# Toxoplasma gondii TGGT1_225540 Uncharacterized protein

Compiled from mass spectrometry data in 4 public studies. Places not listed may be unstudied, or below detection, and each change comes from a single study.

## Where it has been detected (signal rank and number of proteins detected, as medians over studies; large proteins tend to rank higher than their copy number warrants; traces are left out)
- tachyzoites | #630 of 4400 (3 studies, 600 to 1500)
- cultured cells | #920 of 2600 (1 study)

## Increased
- iron depletion (deferoxamine) vs control — Toxoplasma gondii GT1 tachyzoites purified from infected human foreskin fibroblast cultures — 1.7-fold (n=3)